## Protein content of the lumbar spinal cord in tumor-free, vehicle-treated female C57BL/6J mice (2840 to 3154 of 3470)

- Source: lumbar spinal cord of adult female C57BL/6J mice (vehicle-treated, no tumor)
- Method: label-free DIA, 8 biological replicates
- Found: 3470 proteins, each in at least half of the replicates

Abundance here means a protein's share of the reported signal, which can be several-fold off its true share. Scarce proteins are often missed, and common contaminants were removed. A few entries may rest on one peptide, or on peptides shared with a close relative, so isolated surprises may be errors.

Gene	Amount (ppm)
Faim	14
Ppp1r21	14
Cox17	14
Mt-Cyb	14
Wdr26	14
Cd9	14
Nt5m	14
Tbc1d15	14
Dpp9	14
Kif3b	14
Mat1a	14
Fxn	14
Washc2	14
Ptk2	14
Gm2a	14
Metap1	14
Armc8	14
Homer1	14
Tnc	14
Tbce	14
Gabrb2	14
Scfd2	14
Zfyve19	14
Ube2g1	14
Abhd6	14
Actn3	14
Habp4	13
Glg1	13
Itsn2	13
Degs1	13
Ccdc91	13
Tmod1	13
Vipas39	13
Snrnp70	13
Katnb1	13
Cog6	13
Nup160	13
S1pr1	13
Cox20	13
Trappc1	13
Specc1	13
Jup	13
Stat1	13
Ccar1	13
Bcl2l13	13
Ankrd13a	13
Prrt1	13
Bid	13
Prex1	13
Tmem50b	13
Wasl	13
Vps50	13
Rufy1	13
Clmn	13
Map7	13
Fn1	13
Commd9	13
Ublcp1	13
FAM120A	13
Pdlim5	13
Ppox	13
Col14a1	13
Gabarapl1	13
Dgki	13
Rasa3	13
Rabgef1	13
Luc7l3	13
Memo1	13
Dtna	13
Dcaf8	13
Pip4p1	13
Washc4	13
Prpf8	13
Trappc12	13
Vps11	13
Sacs	13
Srgap2	13
Serpina6	13
Zfand2b	13
Cracd	13
Vps37c	13
Atl3	13
Cetn1/Cetn2	13
Mtch2	13
Ranbp9	13
Odr4	13
Prpf31	13
Kcnd2	13
Serpind1	13
Ccdc43	13
Ubr1	13
Naa30	13
Gtf2a1	12
Gdpgp1	12
Naprt	12
Mapk1ip1l	12
Aldh1b1	12
Nucb2	12
Rab12	12
Apip	12
Cnot1	12
Tubgcp2	12
Trappc6b	12
Tac3	12
Trappc9	12
Akap10	12
Amdhd2	12
Pcid2	12
Rab3b	12
Srcin1	12
Coq5	12
Tspyl4	12
F2	12
Ttc9	12
Ptprn	12
Kifap3	12
Fundc2	12
Psme2	12
Tax1bp3	12
Vps52	12
Fcsk	12
Birc6	12
Iqsec2	12
Smu1	12
Exoc1	12
Camsap3	12
A2m	12
Camsap2	12
Phkb	12
Zer1	12
Sphk2	12
Vps18	12
Pin4	12
Slc16a1	12
Mical1	12
Rab28	12
Mark2	12
Luc7l2	11
Ecpas	11
Lama4	11
Ctps1	11
Slc25a18	11
Wdr45b	11
Nup62	11
Prrc2c	11
Scyl2	11
Mms19	11
Il6st	11
Otud7b	11
Bcas2	11
Cops9	11
Gmppa	11
Usp24	11
Agfg2	11
Orm1	11
Cmc2	11
Nudt9	11
Arfgef3	11
Rbbp5	11
Macrod2	11
Ptrh2	11
Mtmr1	11
Vps53	11
Fbxo6	11
Faah	11
Ggact	11
Elp4	11
Nudt16	11
Cisd1	11
Mavs	11
Hdac6	11
Mapk8	11
Dap3	11
Hsdl1	11
Pnpla6	11
Itm2b	11
Wnk2	11
Snx9	11
Cdipt	11
Nos1	11
Usp15	11
Csnk1d	11
Ranbp2	11
Nrxn1	11
Fxr1	11
Armt1	11
Dhdh	11
Rilpl1	11
Numa1	11
Cpq	11
Smcr8	11
Retreg2	11
Rab2b	11
Vwa1	11
Gabbr2	11
Mob1b	11
Ddost	10
Ryr2	10
Mybbp1a	10
Lpgat1	10
Cmc4	10
Susd2	10
Washc5	10
Mrps28	10
Uba2	10
Zfr	10
Selenop	10
Naga	10
Zyg11b	10
Cavin2	10
Sf3b1	10
Znf512	10
Rabepk	10
Galc	10
Tmem65	10
Tbc1d4	10
Acot2	10
Emc3	10
Ehbp1	10
Cmtm5	10
Rrm2b	10
Wwp2	10
Sec23b	10
Tmem120a	9.9
Ctnna3	9.9
Crlf3	9.9
Nt5c3b	9.9
Tnks1bp1	9.9
Gtf2i	9.9
Acsl1	9.8
Ybx3	9.8
Igkc	9.8
Nanp	9.8
Gipc1	9.8
Ppp6r1	9.8
Rnase4	9.7
Afdn	9.7
Ssu72	9.7
Xrn2	9.6
Ybx1	9.6
Adi1	9.6
Cops7b	9.6
Cyp51a1	9.6
Pip4k2c	9.6
Tinagl1	9.5
Abl2	9.5
Fxyd2	9.5
Ppih	9.5
Evl	9.4
Aplp2	9.4
Nudt7	9.4
Glb1	9.4
Brcc3	9.4
Arfgef1	9.4
Efl1	9.4
Ralbp1	9.3
Asap1	9.3
Mb	9.3
Rae1	9.3
Ngef	9.3
Gnmt	9.3
Rad23a	9.2
Agrn	9.2
Adam10	9.2
Apoc3	9.2
Plppr3	9.2
Maea	9.1
Dnajc7	9.1
Arhgap5	9.1
Mix23	9.1
Agap1	9.1
Snx18	9
Mtarc2	9
Purg	8.9
Diaph1	8.9
Frmd8	8.9
Psmg1	8.9
Gcn1	8.9
Itgb1	8.9
Rdh11	8.9
Fkbp15	8.9
Naa25	8.8
Tex2	8.8
Ubr3	8.7
Afm	8.7
Ccny	8.7
Armh3	8.7
Ktn1	8.7
Ccdc124	8.7
Gtpbp1	8.7
Nup107	8.7
Tmub1	8.6
Arhgap32	8.6
Ntaq1	8.6
Coro2a	8.6
Borcs7	8.6
Ogfod1	8.5
Eif2b4	8.5
Tacc1	8.5
Cacnb4	8.5
Gcc2	8.4
Stxbp5l	8.4
Clptm1	8.3
Ppp1r13b	8.3
Arl2bp	8.3
Sirt3	8.3
Shfl	8.2
Vps39	8.2
Plxnb2	8.2
Ocrl	8.2
Tpr	8.2
Arhgap23	8.2
Skic3	8.2
Dpcd	8.2
Hectd1	8.2